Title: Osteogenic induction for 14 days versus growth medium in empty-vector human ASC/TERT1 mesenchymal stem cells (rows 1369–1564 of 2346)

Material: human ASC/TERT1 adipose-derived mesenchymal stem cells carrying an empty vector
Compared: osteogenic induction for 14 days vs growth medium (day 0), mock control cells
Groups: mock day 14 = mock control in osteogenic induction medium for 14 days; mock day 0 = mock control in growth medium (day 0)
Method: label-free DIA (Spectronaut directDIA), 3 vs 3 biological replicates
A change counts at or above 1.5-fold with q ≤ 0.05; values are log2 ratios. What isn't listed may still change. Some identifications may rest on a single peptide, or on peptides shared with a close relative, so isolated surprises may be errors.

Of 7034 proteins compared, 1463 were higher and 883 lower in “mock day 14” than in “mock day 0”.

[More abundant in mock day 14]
Voltage-gated monoatomic cation channel TMEM109 (TMEM109): +1.2; Enhancer of polycomb homolog 1 (EPC1): +1.2; Deoxyribose-phosphate aldolase (DERA): +1.2; Probable phospholipid-transporting ATPase IIA (ATP9A): +1.2; Synaptophysin-like protein 1 (SYPL1): +1.2; Leukocyte receptor cluster member 9 (LENG9): +1.2; Fermitin family homolog 2 (FERMT2): +1.2; Protein eva-1 homolog A (EVA1A): +1.2; Collagen alpha-2(I) chain (COL1A2): +1.2; ER membrane protein complex subunit 9 (EMC9): +1.2; Acyl-coenzyme A thioesterase 2, mitochondrial (ACOT2): +1.2; Transmembrane protein 222 (TMEM222): +1.2; F-box/LRR-repeat protein 18 (FBXL18): +1.2; Dolichyl-diphosphooligosaccharide--protein glycosyltransferase subunit STT3B (STT3B): +1.2.
Integrin alpha-3 (ITGA3): +1.2; Beta-glucuronidase (GUSB): +1.2; Aminopeptidase N (ANPEP): +1.1; Serine--tRNA ligase, cytoplasmic (SARS1): +1.1; Protein AHNAK2 (AHNAK2): +1.1; Kinesin-like protein KIF2C (KIF2C): +1.1; Man(5)GlcNAc(2)-PP-dolichol translocation protein RFT1 (RFT1): +1.1; Phosphatidylserine lipase ABHD16A (ABHD16A): +1.1; Protein XRP2 (RP2): +1.1; Rho GTPase-activating protein 42 (ARHGAP42): +1.1; C-type lectin domain family 11 member A (CLEC11A): +1.1; Sorbin and SH3 domain-containing protein 2 (SORBS2): +1.1; Annexin A6 (ANXA6): +1.1; Peptidyl-prolyl cis-trans isomerase FKBP9 (FKBP9): +1.1.
FAS-associated factor 2 (FAF2): +1.1; Solute carrier family 25 member 3 (SLC25A3): +1.1; Quinone oxidoreductase PIG3 (TP53I3): +1.1; Putative lipid scramblase CLPTM1 (CLPTM1): +1.1; POTE ankyrin domain family member J (POTEJ): +1.1; Cytochrome b-c1 complex subunit 8 (UQCRQ): +1.1; Acylphosphatase-2 (ACYP2): +1.1; Microfibril-associated glycoprotein 4 (MFAP4): +1.1; ADP-ribosylation factor-like protein 6-interacting protein 1 (ARL6IP1): +1.1; E3 ubiquitin-protein ligase AMFR (AMFR): +1.1; SUN domain-containing ossification factor (SUCO): +1.1; Elongator complex protein 4 (ELP4): +1.1; Immunoglobulin-like and fibronectin type III domain-containing protein 1 (IGFN1): +1.1; Acetyl-coenzyme A synthetase 2-like, mitochondrial (ACSS1): +1.1.
Amyloid beta precursor protein binding family B member 2 (APBB2): +1.1; Calcium-regulated heat-stable protein 1 (CARHSP1): +1.1; Heat shock 70 kDa protein 13 (HSPA13): +1.1; Surfeit locus protein 4 (SURF4): +1.1; Acyl-coenzyme A thioesterase 1 (ACOT1): +1.1; ABC-type organic anion transporter ABCA8 (ABCA8): +1.1; Cytochrome c oxidase assembly protein COX20, mitochondrial (COX20): +1.1; Bifunctional heparan sulfate N-deacetylase/N-sulfotransferase 2 (NDST2): +1.1; cAMP-dependent protein kinase catalytic subunit alpha (PRKACA): +1.1; Alkyldihydroxyacetonephosphate synthase, peroxisomal (AGPS): +1.1; Vesicle-trafficking protein SEC22b (SEC22B): +1.1; Mitogen-activated protein kinase kinase kinase kinase 5 (MAP4K5): +1.1; Inactive rhomboid protein 1 (RHBDF1): +1.1; ATP-binding cassette sub-family D member 3 (ABCD3): +1.1.
Protein GOLM2 (GOLM2): +1.1; 5'-AMP-activated protein kinase subunit gamma-1 (PRKAG1): +1.1; Translocon-associated protein subunit gamma (SSR3): +1.1; Membrane-associated progesterone receptor component 2 (PGRMC2): +1.1; Cysteine and glycine-rich protein 1 (CSRP1): +1.1; ADP-ribosylation factor 4 (ARF4): +1.1; Partitioning defective 3 homolog B (PARD3B): +1.1; NADH-ubiquinone oxidoreductase 75 kDa subunit, mitochondrial (NDUFS1): +1.1; Stonin-1 (STON1): +1.1; Myosin phosphatase Rho-interacting protein (MPRIP): +1.1; Inositol polyphosphate 5-phosphatase K (INPP5K): +1.1; Glypican-1 (GPC1): +1.1; (Lyso)-N-acylphosphatidylethanolamine lipase (ABHD4): +1.1; Long-chain fatty acid transport protein 4 (SLC27A4): +1.1.
3-hydroxyacyl-CoA dehydrogenase type-2 (HSD17B10): +1.1; Exostosin-like 2 (EXTL2): +1.1; Procathepsin L (CTSL): +1.1; Protein S100-A4 (S100A4): +1.1; Selenoprotein W (SELENOW): +1.1; Guanine nucleotide exchange factor MSS4 (RABIF): +1.1; Glycerol-3-phosphate dehydrogenase, mitochondrial (GPD2): +1.1; Oxysterol-binding protein-related protein 10 (OSBPL10): +1.1; C-type lectin domain family 2 member B (CLEC2B): +1.1; Rho guanine nucleotide exchange factor 2 (ARHGEF2): +1.1; NADH dehydrogenase [ubiquinone] iron-sulfur protein 5 (NDUFS5): +1.1; Gremlin-1 (GREM1): +1.1; Protein O-glucosyltransferase 3 (POGLUT3): +1.1; Caldesmon (CALD1): +1.1.
Telomerase protein component 1 (TEP1): +1.1; Dynein axonemal heavy chain 8 (DNAH8): +1.1; Intermembrane lipid transfer protein VPS13A (VPS13A): +1.1; Isobutyryl-CoA dehydrogenase, mitochondrial (ACAD8): +1.1; Collectin-12 (COLEC12): +1.1; Volume-regulated anion channel subunit LRRC8A (LRRC8A): +1.1; Lysosomal acid phosphatase (ACP2): +1.1; Ataxin-1 (ATXN1): +1.1; Protein canopy homolog 4 (CNPY4): +1.1; Protein THEM6 (THEM6): +1.1; RUS family member 1 (RUSF1): +1.1; Sorbin and SH3 domain-containing protein 1 (SORBS1): +1.1; Leukocyte elastase inhibitor (SERPINB1): +1.1; Coiled-coil domain-containing protein 90B, mitochondrial (CCDC90B): +1.1.

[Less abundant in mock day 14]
Ras GTPase-activating protein-binding protein 1 (G3BP1): -0.7; Phosphoglycerate mutase 1 (PGAM1): -0.7; Peptidyl-prolyl cis-trans isomerase-like 4 (PPIL4): -0.7; Ubiquitin carboxyl-terminal hydrolase 36 (USP36): -0.7; Glutathione reductase, mitochondrial (GSR): -0.7; Protein RRP5 homolog (PDCD11): -0.7; Guanine nucleotide-binding protein-like 3 (GNL3): -0.7; Large ribosomal subunit protein uL16m (MRPL16): -0.7; A-kinase anchor protein 17A (AKAP17A): -0.7; Insulin-like growth factor 2 mRNA-binding protein 2 (IGF2BP2): -0.7; Deoxynucleotidyltransferase terminal-interacting protein 1 (DNTTIP1): -0.7; A-kinase anchor protein 8 (AKAP8): -0.7; Coiled-coil domain-containing protein 134 (CCDC134): -0.7; THO complex subunit 7 (THOC7): -0.7; U5 small nuclear ribonucleoprotein TSSC4 (TSSC4): -0.7; Tetratricopeptide repeat protein 9C (TTC9C): -0.7; ERO1-like protein alpha (ERO1A): -0.7; DNA replication licensing factor MCM2 (MCM2): -0.7; Gephyrin (GPHN): -0.7; Teneurin-3 (TENM3): -0.7; Interleukin-1 receptor-associated kinase 3 (IRAK3): -0.7; Histone H1.1 (H1-1): -0.7; Paired mesoderm homeobox protein 1 (PRRX1): -0.7; Lysophospholipid acyltransferase LPCAT4 (LPCAT4): -0.7.
Nuclear factor of activated T-cells 5 (NFAT5): -0.7; Gem-associated protein 5 (GEMIN5): -0.7; Splicing factor, suppressor of white-apricot homolog (SFSWAP): -0.7; Nucleotidyltransferase MB21D2 (MB21D2): -0.7; Cocaine esterase (CES2): -0.7; Inositol monophosphatase 1 (IMPA1): -0.7; Decreased expression in renal and prostate cancer protein (DERPC): -0.7; Ectopic P granules protein 5 homolog (EPG5): -0.7; Receptor expression-enhancing protein 6 (REEP6): -0.7; Small cell adhesion glycoprotein (SMAGP): -0.7; Activator of 90 kDa heat shock protein ATPase homolog 1 (AHSA1): -0.7; Protein phosphatase 1 regulatory subunit 14B (PPP1R14B): -0.7; Glycine cleavage system H protein, mitochondrial (GCSH): -0.7; Protein PAT1 homolog 1 (PATL1): -0.7; Histone-lysine N-methyltransferase 2D (KMT2D): -0.7; Rap guanine nucleotide exchange factor 6 (RAPGEF6): -0.7; Cleavage stimulation factor subunit 2 (CSTF2): -0.7; Girdin (CCDC88A): -0.7; Type-1 angiotensin II receptor-associated protein (AGTRAP): -0.7; Ubiquitin-conjugating enzyme E2 variant 2 (UBE2V2): -0.7; DNA topoisomerase I, mitochondrial (TOP1MT): -0.7; Protein kinase C and casein kinase substrate in neurons protein 2 (PACSIN2): -0.7; mRNA export factor RAE1 (RAE1): -0.7; Small ribosomal subunit protein uS7m (MRPS7): -0.7.
Zinc finger MYM-type protein 4 (ZMYM4): -0.7; Myocardin-related transcription factor B (MRTFB): -0.7; mRNA export factor GLE1 (GLE1): -0.7; Heterogeneous nuclear ribonucleoprotein A/B (HNRNPAB): -0.7; Pericentriolar material 1 protein (PCM1): -0.7; Putative E3 ubiquitin-protein ligase UBR7 (UBR7): -0.7; N(6)-adenosine-methyltransferase catalytic subunit METTL3 (METTL3): -0.7; Structural maintenance of chromosomes flexible hinge domain-containing protein 1 (SMCHD1): -0.7; Arf-GAP with Rho-GAP domain, ANK repeat and PH domain-containing protein 3 (ARAP3): -0.7; Large ribosomal subunit protein uL14m (MRPL14): -0.7; DDB1- and CUL4-associated factor 13 (DCAF13): -0.7; Small ribosomal subunit protein mS22 (MRPS22): -0.7; Small ribosomal subunit protein eS24 (RPS24): -0.7; High mobility group protein B1 (HMGB1): -0.7; Chromobox protein homolog 3 (CBX3): -0.7; SUMO-conjugating enzyme UBC9 (UBE2I): -0.7; ELAV-like protein 1 (ELAVL1): -0.7; Methyl-CpG-binding domain protein 1 (MBD1): -0.7; Protein virilizer homolog (VIRMA): -0.7; Ribosomal RNA-processing protein 7 homolog A (RRP7A): -0.7; Aspartate--tRNA ligase, mitochondrial (DARS2): -0.7; Protein bicaudal C homolog 1 (BICC1): -0.7; Tetratricopeptide repeat protein 27 (TTC27): -0.7; Regulation of nuclear pre-mRNA domain-containing protein 2 (RPRD2): -0.7.
Neuropilin-2 (NRP2): -0.7; Large ribosomal subunit protein uL22m (MRPL22): -0.7; Hepatoma-derived growth factor-related protein 2 (HDGFL2): -0.7; PHD finger protein 6 (PHF6): -0.7; Ribosome biogenesis regulatory protein homolog (RRS1): -0.7; Probable ATP-dependent RNA helicase DDX56 (DDX56): -0.7; Nucleoporin NUP42 (NUP42): -0.7; Phosphatidylethanolamine-binding protein 1 (PEBP1): -0.7; Small ribosomal subunit protein mS40 (MRPS18B): -0.7; G protein pathway suppressor 2 (GPS2): -0.7; Thioredoxin reductase 1, cytoplasmic (TXNRD1): -0.7; Kelch-like protein 5 (KLHL5): -0.7; RNA-binding protein 25 (RBM25): -0.7; Probable ATP-dependent RNA helicase DDX60-like (DDX60L): -0.7; NGFI-A-binding protein 2 (NAB2): -0.7; Ribonuclease T2 (RNASET2): -0.7; RING finger protein unkempt homolog (UNK): -0.7; Synergin gamma (SYNRG): -0.7; Tryptophan--tRNA ligase, cytoplasmic (WARS1): -0.7; Rac GTPase-activating protein 1 (RACGAP1): -0.7; tRNA (guanine(26)-N(2))-dimethyltransferase (TRMT1): -0.7; Transcription initiation factor TFIID subunit 7 (TAF7): -0.7; Large ribosomal subunit protein mL50 (MRPL50): -0.7; Interferon regulatory factor 2-binding protein 1 (IRF2BP1): -0.7.
GTPase Era, mitochondrial (ERAL1): -0.7; Inorganic pyrophosphatase 2, mitochondrial (PPA2): -0.7.